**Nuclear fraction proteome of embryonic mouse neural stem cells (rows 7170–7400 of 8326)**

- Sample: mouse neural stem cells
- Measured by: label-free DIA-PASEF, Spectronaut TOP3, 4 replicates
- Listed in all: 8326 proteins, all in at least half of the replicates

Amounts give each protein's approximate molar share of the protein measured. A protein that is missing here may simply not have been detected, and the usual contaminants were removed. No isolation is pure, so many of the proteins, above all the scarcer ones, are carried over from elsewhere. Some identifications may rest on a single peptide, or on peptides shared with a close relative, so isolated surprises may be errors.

- Dpf3, Zinc finger protein DPF3 — 6.6 ppm, usual location: nucleus
- Adi1, Acireductone dioxygenase — 6.6 ppm, detected in 3 of 4, usual location: cytoplasm and nucleus
- Usp11, Ubiquitin carboxyl-terminal hydrolase 11 — 6.6 ppm, usual location: nucleus and cytoplasm
- Rgl2, Ral guanine nucleotide dissociation stimulator-like 2 — 6.6 ppm
- Cd1d1, Antigen-presenting glycoprotein CD1d1 — 6.6 ppm, detected in 3 of 4, usual location: cell membrane and endosome membrane
- Osbpl3, Oxysterol-binding protein-related protein 3 — 6.6 ppm, usual location: endoplasmic reticulum and cytoplasm
- Otud3, OTU domain-containing protein 3 — 6.6 ppm, usual location: cytoplasm and nucleus
- Atg7, Ubiquitin-like modifier-activating enzyme ATG7 — 6.6 ppm, usual location: cytoplasm and preautophagosomal structure
- Sgtb, Small glutamine-rich tetratricopeptide repeat-containing protein beta — 6.6 ppm, detected in 3 of 4
- Radx, RPA-related protein RADX — 6.5 ppm, usual location: chromosome
- Asic1, Acid-sensing ion channel 1 — 6.5 ppm, usual location: cell membrane and postsynaptic cell membrane
- Mtmr14, Phosphatidylinositol-3,5-bisphosphate 3-phosphatase MTMR14 — 6.5 ppm, usual location: cytoplasm
- Tnfaip8, Tumor necrosis factor alpha-induced protein 8 — 6.5 ppm, usual location: cytoplasm
- Shq1, Protein SHQ1 homolog — 6.5 ppm, detected in 3 of 4, usual location: cytoplasm and cytosol
- Hagh, Hydroxyacylglutathione hydrolase, mitochondrial — 6.5 ppm, usual location: mitochondrion and cytoplasm
- Hook2, Protein Hook homolog 2 — 6.5 ppm, detected in 3 of 4, usual location: cytoplasm and cytoskeleton
- Ccdc66, Coiled-coil domain-containing protein 66 — 6.5 ppm, usual location: cytoplasm and cytoskeleton
- Flad1, FAD synthase — 6.5 ppm, usual location: cytoplasm
- Trim3, Tripartite motif-containing protein 3 — 6.5 ppm, usual location: cytoplasm and early endosome
- Inava, Innate immunity activator protein — 6.5 ppm, detected in 2 of 4, usual location: nucleus and cytoplasm
- Uros, Uroporphyrinogen-III synthase — 6.5 ppm, usual location: cytoplasm and cytosol
- Usp54, Ubiquitin carboxyl-terminal hydrolase 54 — 6.5 ppm
- Psd3, PH and SEC7 domain-containing protein 3 — 6.5 ppm, usual location: cell membrane and cell projection
- Cog8, Conserved oligomeric Golgi complex subunit 8 — 6.5 ppm, detected in 3 of 4, usual location: Golgi
- Dmxl2, DmX-like protein 2 — 6.5 ppm, usual location: cytoplasmic vesicle and secretory vesicle
- Tp73, Tumor protein p73 — 6.5 ppm, usual location: nucleus and cytoplasm
- Nhsl3, NHS-like protein 3 — 6.5 ppm
- Daglb, Diacylglycerol lipase-beta — 6.5 ppm, detected in 3 of 4, usual location: cell membrane
- Lrp8, Low-density lipoprotein receptor-related protein 8 — 6.5 ppm, usual location: cell membrane and secreted
- Hyls1, Centriolar and ciliogenesis-associated protein HYLS1 — 6.5 ppm, usual location: cytoplasm and cell projection
- Ccdc186, Coiled-coil domain-containing protein 186 — 6.5 ppm, detected in 3 of 4
- Pon3, Serum paraoxonase/lactonase 3 — 6.5 ppm, usual location: secreted and extracellular space
- Trappc10, Trafficking protein particle complex subunit 10 — 6.5 ppm, usual location: Golgi
- Ift43, Intraflagellar transport protein 43 homolog — 6.5 ppm, usual location: cytoplasm and cytoskeleton
- Arl10, ADP-ribosylation factor-like protein 10 — 6.5 ppm
- Cryzl2, Quinone oxidoreductase-like protein 2 — 6.5 ppm
- Rnf130, E3 ubiquitin-protein ligase RNF130 — 6.5 ppm, usual location: membrane and cytoplasm
- Donson, Protein downstream neighbor of Son — 6.4 ppm, usual location: nucleus
- Pgm2l1, Glucose 1,6-bisphosphate synthase — 6.4 ppm, detected in 2 of 4, usual location: cytoplasm and cytosol
- Dtd2, D-aminoacyl-tRNA deacylase 2 — 6.4 ppm, usual location: cytoplasm
- Slf2, SMC5-SMC6 complex localization factor protein 2 — 6.4 ppm, usual location: nucleus and pml body
- Man2b2, Epididymis-specific alpha-mannosidase — 6.4 ppm, detected in 3 of 4, usual location: secreted
- Hscb, Iron-sulfur cluster co-chaperone protein HscB — 6.4 ppm, detected in 3 of 4, usual location: cytoplasm and mitochondrion
- Cpped1, Serine/threonine-protein phosphatase CPPED1 — 6.4 ppm, detected in 3 of 4, usual location: cytoplasm
- Pcyt2, Ethanolamine-phosphate cytidylyltransferase — 6.4 ppm
- Hbp1, HMG box-containing protein 1 — 6.4 ppm, detected in 3 of 4, usual location: nucleus
- Rab3gap1, Rab3 GTPase-activating protein catalytic subunit — 6.4 ppm, detected in 3 of 4, usual location: cytoplasm and endoplasmic reticulum
- Xylb, Xylulose kinase — 6.4 ppm, detected in 3 of 4
- Vill, Villin-like protein — 6.4 ppm, detected in 3 of 4
- Dck, Deoxycytidine kinase — 6.4 ppm, usual location: nucleus
- Crbn, Protein cereblon — 6.4 ppm, usual location: cytoplasm and nucleus
- Pus7l, Pseudouridylate synthase PUS7L — 6.4 ppm, detected in 3 of 4
- Lage3, EKC/KEOPS complex subunit Lage3 — 6.4 ppm, usual location: cytoplasm and nucleus
- Dlx1, Homeobox protein DLX-1 — 6.4 ppm, detected in 2 of 4, usual location: nucleus
- Igdcc4, Immunoglobulin superfamily DCC subclass member 4 — 6.4 ppm, usual location: cell membrane
- Ckm, Creatine kinase M-type — 6.3 ppm, detected in 3 of 4, usual location: cytoplasm
- Colec12, Collectin-12 — 6.3 ppm, usual location: membrane
- Nek9, Serine/threonine-protein kinase Nek9 — 6.3 ppm, usual location: cytoplasm and nucleus
- Mapk8ip2, C-Jun-amino-terminal kinase-interacting protein 2 — 6.3 ppm, detected in 3 of 4, usual location: cytoplasm
- Fbxo7, F-box only protein 7 — 6.3 ppm, detected in 3 of 4, usual location: cytoplasm and nucleus
- Tspyl5, Testis-specific Y-encoded-like protein 5 — 6.3 ppm, detected in 3 of 4
- Ofd1, Centriole and centriolar satellite protein OFD1 — 6.3 ppm, usual location: cytoplasm and cytoskeleton
- Ttc17, Tetratricopeptide repeat protein 17 — 6.3 ppm, detected in 3 of 4, usual location: cytoplasm and cell membrane
- Nedd9, Enhancer of filamentation 1 — 6.3 ppm, detected in 3 of 4, usual location: cytoplasm and cell cortex
- Rtel1, Regulator of telomere elongation helicase 1 — 6.3 ppm, usual location: nucleus
- Zfp11, Zinc finger protein 11 — 6.3 ppm, usual location: nucleus
- Pithd1, PITH domain-containing protein 1 — 6.3 ppm, detected in 3 of 4, usual location: cytoplasm
- Lnx2, Ligand of Numb protein X 2 — 6.3 ppm, detected in 3 of 4
- Gopc, Golgi-associated PDZ and coiled-coil motif-containing protein — 6.3 ppm, usual location: cytoplasm and Golgi
- Commd6, COMM domain-containing protein 6 — 6.3 ppm, detected in 3 of 4, usual location: nucleus and cytoplasm
- Adgrf5, Adhesion G protein-coupled receptor F5 — 6.3 ppm, detected in 3 of 4, usual location: cell membrane
- Ttc8, Tetratricopeptide repeat protein 8 — 6.3 ppm, usual location: cytoplasm and cytoskeleton
- Tmem127, Transmembrane protein 127 — 6.3 ppm, usual location: cell membrane and cytoplasm
- Fbxo3, F-box only protein 3 — 6.3 ppm, usual location: nucleus
- Cfap36, Cilia- and flagella-associated protein 36 — 6.3 ppm, usual location: nucleus and cytoplasm
- Iscu, Iron-sulfur cluster assembly enzyme ISCU — 6.3 ppm, detected in 3 of 4, usual location: mitochondrion
- Nt5dc3, 5'-nucleotidase domain-containing protein 3 — 6.3 ppm
- Rnf5, E3 ubiquitin-protein ligase RNF5 — 6.3 ppm, usual location: cell membrane and mitochondrion
- Smurf2, E3 ubiquitin-protein ligase SMURF2 — 6.2 ppm, usual location: nucleus and cytoplasm
- Dynlt3, Dynein light chain Tctex-type 3 — 6.2 ppm, detected in 2 of 4, usual location: nucleus and cytoplasm
- Usp49, Ubiquitin carboxyl-terminal hydrolase 49 — 6.2 ppm, usual location: nucleus and cytoplasm
- Sestd1, SEC14 domain and spectrin repeat-containing protein 1 — 6.2 ppm
- Mid1ip1, Mid1-interacting protein 1 — 6.2 ppm, detected in 3 of 4, usual location: nucleus and cytoplasm
- Tstd2, Thiosulfate sulfurtransferase/rhodanese-like domain-containing protein 2 — 6.2 ppm, detected in 3 of 4
- Dmxl1, DmX-like protein 1 — 6.2 ppm, detected in 3 of 4
- Oxr1, Oxidation resistance protein 1 — 6.2 ppm, usual location: mitochondrion and nucleus
- Rnf11, RING finger protein 11 — 6.2 ppm, detected in 3 of 4, usual location: early endosome and recycling endosome
- Aldh1l2, Mitochondrial 10-formyltetrahydrofolate dehydrogenase — 6.2 ppm, usual location: mitochondrion
- Zc3h8, Zinc finger CCCH domain-containing protein 8 — 6.2 ppm, usual location: nucleus
- Abhd17a, Alpha/beta hydrolase domain-containing protein 17A — 6.2 ppm, detected in 3 of 4, usual location: cell membrane and endosome membrane
- Ipo8, Importin-8 — 6.2 ppm, usual location: cytoplasm and nucleus
- Pcdh18, Protocadherin 18 — 6.2 ppm, usual location: cell membrane
- Efr3a, Protein EFR3 homolog A — 6.2 ppm, usual location: cell membrane and cytoplasm
- Gspt2, Eukaryotic peptide chain release factor GTP-binding subunit ERF3B — 6.2 ppm, usual location: cytoplasm
- Itfg2, KICSTOR complex protein ITFG2 — 6.2 ppm, detected in 3 of 4, usual location: lysosome
- Stk11, Serine/threonine-protein kinase STK11 — 6.2 ppm, detected in 3 of 4, usual location: nucleus and cytoplasm
- Ormdl3, ORM1-like protein 3 — 6.2 ppm, usual location: endoplasmic reticulum
- Akap5, A-kinase anchor protein 5 — 6.2 ppm, usual location: postsynaptic recycling endosome membrane and cell projection
- Cbfa2t3, Protein CBFA2T3 — 6.1 ppm, usual location: nucleus and nucleolus
- Ripk1, Receptor-interacting serine/threonine-protein kinase 1 — 6.1 ppm, detected in 3 of 4, usual location: cytoplasm and cell membrane
- Spag17, Sperm-associated antigen 17 — 6.1 ppm, detected in 3 of 4, usual location: cytoplasm and cytoskeleton
- Nell2, Protein kinase C-binding protein NELL2 — 6.1 ppm, detected in 3 of 4, usual location: secreted
- Vav2, Guanine nucleotide exchange factor VAV2 — 6.1 ppm
- Pag1, Phosphoprotein associated with glycosphingolipid-enriched microdomains 1 — 6.1 ppm, usual location: cell membrane
- Sirt1, NAD-dependent protein deacetylase sirtuin-1 — 6.1 ppm, usual location: nucleus and pml body
- Fbf1, Fas-binding factor 1 — 6.1 ppm, usual location: cytoplasm and cytoskeleton
- Fadd, FAS-associated death domain protein — 6.1 ppm, detected in 3 of 4, usual location: cytoplasm
- Tet2, Methylcytosine dioxygenase TET2 — 6.1 ppm, usual location: nucleus and chromosome
- Narf, Nuclear prelamin A recognition factor — 6.1 ppm, detected in 3 of 4, usual location: nucleus
- Frrs1l, DOMON domain-containing protein FRRS1L — 6.1 ppm, detected in 3 of 4, usual location: cell membrane and synapse
- Scrt1, Transcriptional repressor scratch 1 — 6.1 ppm, usual location: nucleus
- Mapkapk5, MAP kinase-activated protein kinase 5 — 6.1 ppm, detected in 3 of 4, usual location: cytoplasm and nucleus
- Mars2, Methionine--tRNA ligase, mitochondrial — 6.1 ppm, usual location: mitochondrion
- Rras, Ras-related protein R-Ras — 6.1 ppm, detected in 3 of 4, usual location: cell membrane
- Usp38, Ubiquitin carboxyl-terminal hydrolase 38 — 6.1 ppm, usual location: cytoplasm and nucleus
- Nrxn1, Neurexin-1 — 6.1 ppm, detected in 3 of 4, usual location: presynaptic cell membrane
- Nudt16, U8 snoRNA-decapping enzyme — 6.1 ppm, detected in 3 of 4, usual location: nucleus and nucleolus
- Dhrsx, Polyprenol dehydrogenase — 6 ppm, detected in 3 of 4, usual location: lipid droplet and secreted
- Maneal, Glycoprotein endo-alpha-1,2-mannosidase-like protein — 6 ppm, detected in 3 of 4, usual location: Golgi
- Eepd1, Endonuclease/exonuclease/phosphatase family domain-containing protein 1 — 6 ppm, detected in 3 of 4
- Mxd3, Max dimerization protein 3 — 6 ppm, usual location: nucleus
- Rabgap1l, Rab GTPase-activating protein 1-like — 6 ppm, detected in 3 of 4, usual location: early endosome and Golgi
- Slc6a11, Sodium- and chloride-dependent GABA transporter 3 — 6 ppm, detected in 3 of 4, usual location: cell membrane
- Plekhg2, Pleckstrin homology domain-containing family G member 2 — 6 ppm
- Ap4s1, AP-4 complex subunit sigma-1 — 6 ppm, usual location: Golgi
- Scrt2, Transcriptional repressor scratch 2 — 6 ppm, usual location: nucleus
- Antxr2, Anthrax toxin receptor 2 — 6 ppm, usual location: membrane
- Dcun1d2, DCN1-like protein 2 — 6 ppm, usual location: cytoplasm and nucleus
- Acss2, Acetyl-coenzyme A synthetase, cytoplasmic — 6 ppm, usual location: cytoplasm and cytosol
- Fut10, GDP-fucose protein O-fucosyltransferase 3 — 6 ppm, detected in 3 of 4, usual location: endoplasmic reticulum
- Socs6, Suppressor of cytokine signaling 6 — 6 ppm
- Sema6a, Semaphorin-6A — 6 ppm, usual location: cell membrane
- Fam204a, Protein FAM204A — 6 ppm
- Q8C3W1, Uncharacterized protein C1orf198 homolog — 6 ppm, detected in 3 of 4, usual location: cytoplasm
- Bsdc1, BSD domain-containing protein 1 — 6 ppm, detected in 3 of 4
- Rabggta, Geranylgeranyl transferase type-2 subunit alpha — 6 ppm
- Amotl2, Angiomotin-like protein 2 — 6 ppm, usual location: recycling endosome and cytoplasm
- Piezo1, Piezo-type mechanosensitive ion channel component 1 — 6 ppm, detected in 3 of 4, usual location: endoplasmic reticulum and cell membrane
- Nlgn1, Neuroligin-1 — 6 ppm, usual location: cell membrane and postsynaptic density
- Magee1, Melanoma-associated antigen E1 — 5.9 ppm, detected in 3 of 4, usual location: cytoplasm and perinuclear region
- Apod, Apolipoprotein D — 5.9 ppm, detected in 3 of 4, usual location: secreted
- Fancl, E3 ubiquitin-protein ligase FANCL — 5.9 ppm, usual location: cytoplasm and nucleus
- Tnrc6a, Trinucleotide repeat-containing gene 6A protein — 5.9 ppm, usual location: cytoplasm and p-body
- Elovl1, Very long chain fatty acid elongase 1 — 5.9 ppm, detected in 3 of 4, usual location: endoplasmic reticulum
- Akap10, A-kinase anchor protein 10, mitochondrial — 5.9 ppm, usual location: mitochondrion and membrane
- Rragc, Ras-related GTP-binding protein C — 5.9 ppm, usual location: cytoplasm and nucleus
- Arpin, Arpin — 5.9 ppm, detected in 2 of 4, usual location: cell projection and lamellipodium
- Adck1, AarF domain-containing protein kinase 1 — 5.9 ppm, usual location: mitochondrion
- Mgat5b, Alpha-1,6-mannosylglycoprotein 6-beta-N-acetylglucosaminyltransferase B — 5.9 ppm, usual location: Golgi
- Plek, Pleckstrin — 5.9 ppm, detected in 3 of 4
- Ero1b, ERO1-like protein beta — 5.9 ppm, usual location: endoplasmic reticulum
- Tox3, TOX high mobility group box family member 3 — 5.9 ppm, usual location: nucleus
- Rbm18, Probable RNA-binding protein 18 — 5.9 ppm, detected in 3 of 4
- Mycl, Protein L-Myc — 5.9 ppm, usual location: nucleus
- Casp2, Caspase-2 — 5.9 ppm
- Zfyve16, Zinc finger FYVE domain-containing protein 16 — 5.9 ppm, usual location: cytoplasm and early endosome membrane
- Snap91, Clathrin coat assembly protein AP180 — 5.9 ppm, usual location: cell membrane and membrane
- Relch, RAB11-binding protein RELCH — 5.9 ppm, usual location: recycling endosome and Golgi
- Cdc26, Anaphase-promoting complex subunit CDC26 — 5.9 ppm, detected in 3 of 4, usual location: nucleus
- Znf691, Zinc finger protein 691 — 5.9 ppm, usual location: nucleus
- Syn2, Synapsin-2 — 5.9 ppm, detected in 3 of 4, usual location: synapse
- Rftn1, Raftlin — 5.9 ppm, usual location: cell membrane and cytoplasm
- Bcl2l11, Bcl-2-like protein 11 — 5.9 ppm, detected in 3 of 4, usual location: membrane and mitochondrion
- Itpr3, Inositol 1,4,5-trisphosphate-gated calcium channel ITPR3 — 5.9 ppm, usual location: endoplasmic reticulum and cytoplasmic vesicle
- Tub, Tubby protein — 5.9 ppm, usual location: cytoplasm and nucleus
- Gan, Gigaxonin — 5.8 ppm, detected in 3 of 4, usual location: cytoplasm and cytoskeleton
- Usp40, Ubiquitin carboxyl-terminal hydrolase 40 — 5.8 ppm
- Atxn3, Ataxin-3 — 5.8 ppm, usual location: nucleus and lysosome
- Ankrd10, Ankyrin repeat domain-containing protein 10 — 5.8 ppm
- Plxnc1, Plexin-C1 — 5.8 ppm, usual location: membrane
- Galnt17, Polypeptide N-acetylgalactosaminyltransferase 17 — 5.8 ppm, detected in 3 of 4, usual location: Golgi
- Phlpp1, PH domain leucine-rich repeat-containing protein phosphatase 1 — 5.8 ppm, usual location: cytoplasm and membrane
- Sirt3, NAD-dependent protein deacetylase sirtuin-3 — 5.8 ppm, detected in 3 of 4, usual location: mitochondrion and cytoplasm
- Mettl2, tRNA N(3)-cytidine methyltransferase METTL2 — 5.8 ppm, usual location: cytoplasm
- Wwc2, Protein WWC2 — 5.8 ppm, usual location: cytoplasm and cytosol
- Tyk2, Non-receptor tyrosine-protein kinase TYK2 — 5.8 ppm
- Rit1, GTP-binding protein Rit1 — 5.8 ppm, usual location: cell membrane
- Btd, Biotinidase — 5.8 ppm, detected in 3 of 4, usual location: secreted and extracellular space
- Hjurp, Holliday junction recognition protein — 5.8 ppm, usual location: nucleus and nucleolus
- Rusf1, RUS family member 1 — 5.8 ppm, detected in 3 of 4, usual location: membrane
- Gbe1, 1,4-alpha-glucan-branching enzyme — 5.8 ppm
- P0C913, Overexpressed in colon carcinoma 1 protein homolog — 5.8 ppm
- Pde3b, cGMP-inhibited 3',5'-cyclic phosphodiesterase 3B — 5.8 ppm, detected in 3 of 4, usual location: membrane
- Btbd7, BTB/POZ domain-containing protein 7 — 5.8 ppm, detected in 2 of 4, usual location: nucleus
- Xiap, E3 ubiquitin-protein ligase XIAP — 5.8 ppm, detected in 3 of 4, usual location: cytoplasm and nucleus
- Dnajc14, DnaJ homolog subfamily C member 14 — 5.7 ppm, usual location: endoplasmic reticulum
- Sdcbp, Syntenin-1 — 5.7 ppm, usual location: cell junction and focal adhesion
- Prkx, cAMP-dependent protein kinase catalytic subunit PRKX — 5.7 ppm, detected in 3 of 4, usual location: cytoplasm and nucleus
- Wnt7b, Protein Wnt-7b — 5.7 ppm, detected in 3 of 4, usual location: secreted and extracellular space
- Ambra1, Activating molecule in BECN1-regulated autophagy protein 1 — 5.7 ppm, detected in 3 of 4, usual location: endoplasmic reticulum and cytoplasm
- Scg3, Secretogranin-3 — 5.7 ppm, detected in 3 of 4, usual location: cytoplasmic vesicle and secretory vesicle
- Tmem132c, Transmembrane protein 132C — 5.7 ppm, usual location: membrane
- Phaf1, Phagosome assembly factor 1 — 5.7 ppm, detected in 3 of 4, usual location: cytoplasm and preautophagosomal structure
- P4htm, Transmembrane prolyl 4-hydroxylase — 5.7 ppm, detected in 3 of 4, usual location: endoplasmic reticulum
- Ap3b2, AP-3 complex subunit beta-2 — 5.7 ppm, usual location: cytoplasmic vesicle and clathrin-coated vesicle membrane
- Trim44, Tripartite motif-containing protein 44 — 5.7 ppm
- Trak1, Trafficking kinesin-binding protein 1 — 5.7 ppm, usual location: cytoplasm and nucleus
- Acot1, Acyl-coenzyme A thioesterase 1 — 5.7 ppm, usual location: cytoplasm and cytosol
- Pheta1, Sesquipedalian-1 — 5.7 ppm, usual location: early endosome and recycling endosome
- Arl4c, ADP-ribosylation factor-like protein 4C — 5.7 ppm, usual location: cell projection and filopodium
- Kdm4d, Lysine-specific demethylase 4D — 5.7 ppm, detected in 3 of 4, usual location: nucleus
- Capn6, Calpain-6 — 5.7 ppm, detected in 3 of 4, usual location: cytoplasm and perinuclear region
- Zcchc4, rRNA N(6)-adenosine-methyltransferase ZCCHC4 — 5.7 ppm, usual location: cytoplasm and nucleus
- Abhd17c, Alpha/beta hydrolase domain-containing protein 17C — 5.7 ppm, detected in 3 of 4, usual location: recycling endosome membrane and cell projection
- Ap5b1, AP-5 complex subunit beta-1 — 5.7 ppm, detected in 2 of 4
- Ppp1r1a, Protein phosphatase 1 regulatory subunit 1A — 5.7 ppm, detected in 3 of 4
- Pla2g12a, Group XIIA secretory phospholipase A2 — 5.7 ppm, detected in 3 of 4, usual location: secreted and cytoplasm
- Vps37a, Vacuolar protein sorting-associated protein 37A — 5.7 ppm, usual location: late endosome membrane and nucleus
- Tle1, Transducin-like enhancer protein 1 — 5.6 ppm, usual location: nucleus and cytoplasm
- Mlxip, MLX-interacting protein — 5.6 ppm, usual location: cytoplasm and nucleus
- Ly75, Lymphocyte antigen 75 — 5.6 ppm, detected in 3 of 4, usual location: membrane
- Ttbk1, Tau-tubulin kinase 1 — 5.6 ppm, usual location: cytoplasm
- Mvk, Mevalonate kinase — 5.6 ppm, detected in 3 of 4, usual location: cytoplasm and peroxisome
- Jag1, Protein jagged-1 — 5.6 ppm, usual location: membrane and cell membrane
- Wwc1, Protein KIBRA — 5.6 ppm, usual location: cytoplasm and perinuclear region
- Dab2, Disabled homolog 2 — 5.6 ppm, usual location: cytoplasmic vesicle and clathrin-coated vesicle membrane
- Pklr, Pyruvate kinase PKLR — 5.6 ppm, detected in 3 of 4
- Macrod2, ADP-ribose glycohydrolase MACROD2 — 5.6 ppm, detected in 3 of 4, usual location: nucleus
- Tctn1, Tectonic-1 — 5.6 ppm, usual location: cytoplasm and cytoskeleton
- Hey1, Hairy/enhancer-of-split related with YRPW motif protein 1 — 5.6 ppm, detected in 2 of 4, usual location: nucleus
- Snx29, Sorting nexin-29 — 5.6 ppm, detected in 3 of 4
- S100a16, Protein S100-A16 — 5.6 ppm, detected in 3 of 4, usual location: nucleus and nucleolus
- Itgb3, Integrin beta-3 — 5.6 ppm, detected in 3 of 4, usual location: cell membrane and cell projection
- Ube2f, NEDD8-conjugating enzyme UBE2F — 5.6 ppm
- Als2, Alsin — 5.6 ppm
- Mindy4, Probable ubiquitin carboxyl-terminal hydrolase MINDY-4 — 5.6 ppm
- Col11a1, Collagen alpha-1(XI) chain — 5.6 ppm, detected in 2 of 4, usual location: secreted and extracellular space
- P3h4, Endoplasmic reticulum protein SC65 — 5.6 ppm, usual location: endoplasmic reticulum
- Zfhx3, Zinc finger homeobox protein 3 — 5.6 ppm, usual location: nucleus and cytoplasm
- Plekhf2, Pleckstrin homology domain-containing family F member 2 — 5.6 ppm, detected in 3 of 4, usual location: early endosome membrane and endoplasmic reticulum
- Cep350, Centrosome-associated protein 350 — 5.5 ppm, usual location: cytoplasm and cytoskeleton